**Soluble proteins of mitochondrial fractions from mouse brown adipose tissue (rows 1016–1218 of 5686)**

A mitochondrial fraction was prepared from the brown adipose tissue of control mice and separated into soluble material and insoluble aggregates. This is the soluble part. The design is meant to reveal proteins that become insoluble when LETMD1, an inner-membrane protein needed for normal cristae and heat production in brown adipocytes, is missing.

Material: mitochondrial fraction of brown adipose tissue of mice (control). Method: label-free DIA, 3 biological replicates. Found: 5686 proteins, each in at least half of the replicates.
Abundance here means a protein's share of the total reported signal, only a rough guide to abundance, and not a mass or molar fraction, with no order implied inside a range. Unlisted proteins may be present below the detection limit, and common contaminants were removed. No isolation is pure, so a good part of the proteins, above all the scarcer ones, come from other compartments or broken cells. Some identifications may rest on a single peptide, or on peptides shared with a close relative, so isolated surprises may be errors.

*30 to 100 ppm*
RIKEN cDNA 2610021A01 gene (2610021A01Rik); Iron-sulfur clusters transporter ABCB7, mitochondrial (Abcb7): usual location: mitochondrion; Mitochondrial potassium channel ATP-binding subunit (Abcb8): usual location: mitochondrion; Protein ABHD15 (Abhd15): usual location: secreted; 3-ketoacyl-CoA thiolase B, peroxisomal (Acaa1b): usual location: peroxisome; Acyl-CoA-binding domain-containing protein 5 (Acbd5); Acrosin (Acr); Propionate--CoA ligase (Acss2); Aldo-keto reductase family 1 member A1 (Akr1a1): usual location: cytoplasm and cytosol; Aldehyde dehydrogenase family 3 member B2 (Aldh3b2): usual location: lipid droplet; AP-2 complex subunit beta (Ap2b1): usual location: cell membrane and membrane; AP-2 complex subunit mu (Ap2m1): usual location: cell membrane and membrane; ADP-ribosylation factor 6 (Arf6): usual location: cytoplasm and cytosol; Arylsulfatase A (Arsa): usual location: endoplasmic reticulum and lysosome; Arylsulfatase B (Arsb): usual location: lysosome and cell surface; Ecto-ADP-ribosyltransferase 3 (Art3): usual location: cell membrane; Outer mitochondrial transmembrane helix translocase (Atad1): usual location: mitochondrion and peroxisome; Atlastin-3 (Atl3): usual location: endoplasmic reticulum; Endoplasmic reticulum transmembrane helix translocase (Atp13a1): usual location: endoplasmic reticulum; ATP synthase F(1) complex subunit epsilon, mitochondrial (Atp5f1e): usual location: mitochondrion.
ATP synthase F(0) complex subunit j, mitochondrial (Atp5mj): usual location: mitochondrion; V-type proton ATPase subunit a (Atp6v0a1); ATP synthase mitochondrial F1 complex assembly factor 2 (Atpaf2): usual location: mitochondrion; Attractin (Atrn): usual location: cell membrane; Biotinidase (Btd): usual location: secreted and extracellular space; eIF5-mimic protein 1 (Bzw2): usual location: cytoplasm; Adenylyl cyclase-associated protein 1 (Cap1): usual location: cell membrane; Calpain-1 catalytic subunit (Capn1): usual location: cytoplasm and cell membrane; T-complex protein 1 subunit zeta (Cct6a): usual location: cytoplasm; T-complex protein 1 subunit theta (Cct8): usual location: cytoplasm and cytoskeleton; Scavenger receptor cysteine-rich type 1 protein M130 (Cd163): usual location: secreted and cell membrane; Complement factor H (Cfh): usual location: secreted; CDGSH iron-sulfur domain-containing protein 1 (Cisd1): usual location: mitochondrion; COX assembly mitochondrial protein 2 homolog (Cmc2): usual location: mitochondrion; CKLF-like MARVEL transmembrane domain-containing protein 6 (Cmtm6): usual location: cell membrane and early endosome membrane; Coatomer subunit beta (Copb1): usual location: cytoplasm and Golgi; Coatomer subunit beta' (Copb2): usual location: cytoplasm and cytosol; Coatomer subunit gamma-1 (Copg1): usual location: cytoplasm and cytosol; Coatomer subunit zeta-1 (Copz1): usual location: cytoplasm and Golgi; 2-methoxy-6-polyprenyl-1,4-benzoquinol methylase, mitochondrial (Coq5): usual location: mitochondrion.
Cytochrome c oxidase copper chaperone (Cox17): usual location: mitochondrion and cytoplasm; Ceruloplasmin (Cp); Copine-3 (Cpne3): usual location: nucleus and cytoplasm; Protein disulfide isomerase Creld1 (Creld1): usual location: membrane; Aspartate--tRNA ligase, mitochondrial (Dars2): usual location: mitochondrion; Dynactin subunit 1 (Dctn1); Dynactin subunit 2 (Dctn2): usual location: cytoplasm and cytoskeleton; ATP-dependent RNA helicase DDX1 (Ddx1): usual location: nucleus and cytoplasm; Peroxisomal 2,4-dienoyl-CoA reductase [(3E)-enoyl-CoA-producing] (Decr2): usual location: peroxisome; DnaJ homolog subfamily A member 1 (Dnaja1): usual location: membrane and cytoplasm; DnaJ homolog subfamily C member 15 (Dnajc15): usual location: mitochondrion; Dynamin-2 (Dnm2): usual location: cytoplasm and cytoskeleton; Aspartyl aminopeptidase (Dnpep): usual location: cytoplasm; Enoyl-CoA hydratase domain-containing protein 2, mitochondrial (Echdc2): usual location: mitochondrion; Elongation factor 1-beta (Eef1b); Eukaryotic translation initiation factor 3 subunit G (Eif3g): usual location: cytoplasm and nucleus; Eukaryotic translation initiation factor 4 gamma 1 (Eif4g1): usual location: cytoplasm and nucleus; Eukaryotic translation initiation factor 4 gamma 2 (Eif4g2); Endonuclease G, mitochondrial (Endog): usual location: mitochondrion; Ectonucleoside triphosphate diphosphohydrolase 2 (Entpd2): usual location: cell membrane.
Protein 4.1 (Epb41): usual location: nucleus and cytoplasm; Epoxide hydrolase 1 (Ephx1): usual location: microsome membrane and endoplasmic reticulum; Endoplasmic reticulum metallopeptidase 1 (Ermp1): usual location: endoplasmic reticulum; Oxaloacetate tautomerase FAHD1, mitochondrial (Fahd1): usual location: mitochondrion and cytoplasm; Phenylalanine--tRNA ligase, mitochondrial (Fars2): usual location: mitochondrion; Low affinity immunoglobulin gamma Fc region receptor III (Fcgr3); FAD synthase (Flad1): usual location: cytoplasm; Protein FMC1 homolog (Fmc1): usual location: mitochondrion; Ferritin (Ftl1); Lactoylglutathione lyase (Glo1); Predicted pseudogene 5478 (Gm5478); Guanine nucleotide-binding protein G(i) subunit alpha-1 (Gnai1): usual location: nucleus and cytoplasm; Guanine nucleotide-binding protein G(I)/G(S)/G(T) subunit beta-1 (Gnb1); Golgin subfamily A member 2 (Golga2): usual location: Golgi and endoplasmic reticulum; Glycerol-3-phosphate acyltransferase 4 (Gpat4): usual location: endoplasmic reticulum; Glyoxylate reductase/hydroxypyruvate reductase (Grhpr); GTP-binding protein 8 (Gtpbp8); Translation factor Guf1, mitochondrial (Guf1): usual location: mitochondrion; Interferon-induced very large GTPase 1 (Gvin1): usual location: cytoplasm and cytosol; Histone H1.3 (H1-3): usual location: nucleus and chromosome.
H-2 class I histocompatibility antigen, Q10 alpha chain (H2-Q10): usual location: membrane; H-2 class I histocompatibility antigen, D-37 alpha chain (H2-T23): usual location: membrane; Histone H4 (H4c1): usual location: nucleus and chromosome; 2-hydroxyacyl-CoA lyase 1 (Hacl1): usual location: peroxisome; HCLS1-associated protein X-1 (Hax1): usual location: mitochondrion and endoplasmic reticulum; Beta-hexosaminidase subunit alpha (Hexa): usual location: lysosome; High mobility group protein B1 (Hmgb1): usual location: nucleus and cytoplasm; High mobility group protein B3 (Hmgb3): usual location: nucleus and chromosome; Heat shock protein beta-1 (Hspb1): usual location: cytoplasm and nucleus; Heat shock protein 105 kDa (Hsph1): usual location: cytoplasm and nucleus; Protein HTATIP2 (Htatip2): usual location: cytoplasm; Isoamyl acetate-hydrolyzing esterase 1 homolog (Iah1); Iron-sulfur cluster assembly factor IBA57, mitochondrial (Iba57): usual location: mitochondrion; Cation-independent mannose-6-phosphate receptor (Igf2r): usual location: Golgi and endosome membrane; Immunoglobulin heavy constant gamma 2C (Ighg2c); Immunoglobulin heavy constant mu (Ighm): usual location: secreted and cell membrane; Phosphatidylinositol 3,4,5-trisphosphate 5-phosphatase 1 (Inpp5d): usual location: cytoplasm and cell membrane; Integrin alpha-1 (Itga1): usual location: membrane; Lysine--tRNA ligase (Kars1): usual location: cytoplasm and cytosol; BTB/POZ domain-containing protein KCTD12 (Kctd12): usual location: presynaptic cell membrane and postsynaptic cell membrane.
Lipid droplet-associated hydrolase (Ldah): usual location: lipid droplet and endoplasmic reticulum; Lipoyl synthase, mitochondrial (Lias): usual location: mitochondrion; Protein ERGIC-53 (Lman1): usual location: endoplasmic reticulum and Golgi; VIP36-like protein (Lman2l): usual location: endoplasmic reticulum and Golgi; Leucyl-cystinyl aminopeptidase (Lnpep): usual location: cell membrane and endomembrane system; Lipoprotein lipase (Lpl): usual location: cell membrane and secreted; Leucine-rich repeat-containing protein 57 (Lrrc57): usual location: membrane; Lanosterol synthase (Lss): usual location: endoplasmic reticulum; Mesencephalic astrocyte-derived neurotrophic factor (Manf): usual location: secreted and endoplasmic reticulum; Acyl-coenzyme A thioesterase MBLAC2 (Mblac2): usual location: endoplasmic reticulum and cell membrane; Myelin basic protein (Mbp): usual location: myelin membrane and cytoplasm; Malonyl-CoA-acyl carrier protein transacylase, mitochondrial (Mcat): usual location: mitochondrion; Mitochondrial fission factor (Mff): usual location: mitochondrion and peroxisome; Mitofusin-2 (Mfn2): usual location: mitochondrion; Methylmalonic aciduria type A homolog, mitochondrial (Mmaa): usual location: mitochondrion and cytoplasm; Large ribosomal subunit protein uL10m (Mrpl10): usual location: mitochondrion; Large ribosomal subunit protein uL13m (Mrpl13): usual location: mitochondrion; Large ribosomal subunit protein bL21m (Mrpl21): usual location: mitochondrion; Large ribosomal subunit protein uL22m (Mrpl22): usual location: mitochondrion; Large ribosomal subunit protein mL40 (Mrpl40): usual location: mitochondrion.
39S ribosomal protein L43, mitochondrial (Mrpl43); Large ribosomal subunit protein mL45 (Mrpl45): usual location: mitochondrion; 39S ribosomal protein L48, mitochondrial (Mrpl48); Large ribosomal subunit protein mL53 (Mrpl53): usual location: mitochondrion; Small ribosomal subunit protein uS17m (Mrps17): usual location: mitochondrion; Small ribosomal subunit protein mS26 (Mrps26): usual location: mitochondrion; 28S ribosomal protein S36, mitochondrial (Mrps36); Ribosome-recycling factor, mitochondrial (Mrrf): usual location: mitochondrion; Mitochondrial amidoxime-reducing component 1 (Mtarc1): usual location: mitochondrion and membrane; C-1-tetrahydrofolate synthase, cytoplasmic (Mthfd1): usual location: cytoplasm; Nucleolin (Ncl): usual location: nucleus and nucleolus; Protein NDRG2 (Ndrg2): usual location: cytoplasm and perinuclear region; Nucleoside diphosphate kinase 3 (Nme3): usual location: mitochondrion and cytoplasm; NSFL1 cofactor p47 (Nsfl1c): usual location: nucleus and Golgi; Cancer-related nucleoside-triphosphatase homolog (Ntpcr); NAD(P)H pyrophosphatase NUDT13, mitochondrial (Nudt13): usual location: mitochondrion; Oxoglutarate dehydrogenase (succinyl-transferring) (Ogdhl); Proton channel OTOP1 (Otop1): usual location: cell membrane and cell projection; Proliferation-associated protein 2G4 (Pa2g4): usual location: cytoplasm and nucleus; Protein PALS2 (Pals2): usual location: membrane.
Mitochondrial import inner membrane translocase subunit TIM16 (Pam16): usual location: mitochondrion; 4a-hydroxytetrahydrobiopterin dehydratase (Pcbd2); cGMP-inhibited 3',5'-cyclic phosphodiesterase 3B (Pde3b): usual location: membrane; Peflin (Pef1): usual location: cytoplasm and endoplasmic reticulum; 1-phosphatidylinositol 4,5-bisphosphate phosphodiesterase beta-3 (Plcb3): usual location: cytoplasm and membrane; Plasminogen (Plg): usual location: secreted; Perilipin-2 (Plin2): usual location: membrane and lipid droplet; Mitochondrial-processing peptidase subunit alpha (Pmpca): usual location: mitochondrion; Protoporphyrinogen oxidase (Ppox): usual location: mitochondrion; Serine/threonine-protein phosphatase PP1-beta catalytic subunit (Ppp1cb): usual location: cytoplasm and nucleus; Phosphatidylglycerophosphatase and protein-tyrosine phosphatase 1 (Ptpmt1): usual location: mitochondrion; Glycogen phosphorylase, brain form (Pygb); Protein preY, mitochondrial (Pyurf): usual location: mitochondrion; Dihydropteridine reductase (Qdpr); Ras-related protein Rab-8A (Rab8a): usual location: cell membrane and Golgi; Ras-related protein Rab-9A (Rab9a): usual location: cell membrane and endoplasmic reticulum; Retinol dehydrogenase 12 (Rdh12); Rho-related GTP-binding protein RhoG (Rhog): usual location: cell membrane; Large ribosomal subunit protein eL42 (Rpl36a): usual location: cytoplasm; Small ribosomal subunit protein eS17 (Rps17): usual location: cytoplasm and nucleus.
Small ribosomal subunit protein uS10 (Rps20): usual location: cytoplasm; RNA-splicing ligase RtcB homolog (Rtcb): usual location: nucleus and cytoplasm; RNA transcription, translation and transport factor protein (RTRAF): usual location: nucleus and cytoplasm; Succinate dehydrogenase assembly factor 2, mitochondrial (Sdhaf2): usual location: mitochondrion; Sec24-related gene family, member C (S. cerevisiae) (Sec24c); Splicing factor 3B subunit 2 (Sf3b2): usual location: nucleus; Sideroflexin-3 (Sfxn3): usual location: mitochondrion; Delta-sarcoglycan (Sgcd): usual location: cell membrane and sarcolemma; ADP/ATP translocase 4 (Slc25a31): usual location: mitochondrion and membrane; Mitochondrial nicotinamide adenine dinucleotide transporter SLC25A51 (Slc25a51); Small integral membrane protein 12 (Smim12): usual location: membrane; Sorting nexin-5 (Snx5): usual location: endosome and early endosome; Sorting nexin-6 (Snx6): usual location: early endosome membrane and cytoplasmic vesicle; Spectrin alpha chain, non-erythrocytic 1 (Sptan1): usual location: cytoplasm and cytoskeleton; Spectrin beta chain, non-erythrocytic 1 (Sptbn1): usual location: cytoplasm and cytoskeleton; Signal recognition particle receptor subunit beta (Srprb): usual location: endoplasmic reticulum; Single-stranded DNA-binding protein, mitochondrial (Ssbp1); Syntaxin-8 (Stx8): usual location: membrane; Sulfite oxidase, mitochondrial (Suox): usual location: mitochondrion; Heterogeneous nuclear ribonucleoprotein Q (Syncrip).
Transforming acidic coiled-coil-containing protein 1 (Tacc1): usual location: cytoplasm and nucleus; Threonine--tRNA ligase, mitochondrial (Tars2): usual location: mitochondrion; Transducin beta-like protein 2 (Tbl2); Transcription factor A, mitochondrial (Tfam): usual location: mitochondrion and nucleus; Mitochondrial import inner membrane translocase subunit Tim17-A (Timm17a): usual location: mitochondrion; Transmembrane 9 superfamily member 4 (Tm9sf4): usual location: membrane and Golgi; Transmembrane emp24 domain-containing protein 2 (Tmed2): usual location: cytoplasmic vesicle membrane and cytoplasmic vesicle; Transmembrane protein 33 (Tmem33): usual location: endoplasmic reticulum and melanosome; Trimethyllysine dioxygenase, mitochondrial (Tmlhe): usual location: mitochondrion; Tripeptidyl-peptidase 1 (Tpp1): usual location: lysosome and melanosome; Trafficking regulator of GLUT4 1 (Trarg1): usual location: cell membrane and endomembrane system; Translocator protein (Tspo): usual location: mitochondrion and membrane; Tubulin beta-2A chain (Tubb2a): usual location: cytoplasm and cytoskeleton; Tubulin beta-5 chain (Tubb5): usual location: cytoplasm and cytoskeleton; Ubiquitin-conjugating enzyme E2 N (Ube2n): usual location: nucleus and cytoplasm; Ubiquitin recognition factor in ER-associated degradation protein 1 (Ufd1): usual location: nucleus and cytoplasm; Ubiquitin-fold modifier 1 (Ufm1): usual location: nucleus and cytoplasm; UHRF1 (ICBP90)-binding protein 1 (Uhrf1bp1); Vitamin K epoxide reductase complex subunit 1-like protein 1 (Vkorc1l1): usual location: endoplasmic reticulum; Vacuolar protein sorting-associated protein 26A (Vps26a): usual location: cytoplasm and endosome membrane.
Vacuolar protein sorting-associated protein 4A (Vps4a): usual location: late endosome membrane and midbody; WD repeat-containing protein 1 (Wdr1): usual location: cytoplasm and cytoskeleton; Xaa-Pro aminopeptidase 3 (Xpnpep3): usual location: mitochondrion and cytoplasm.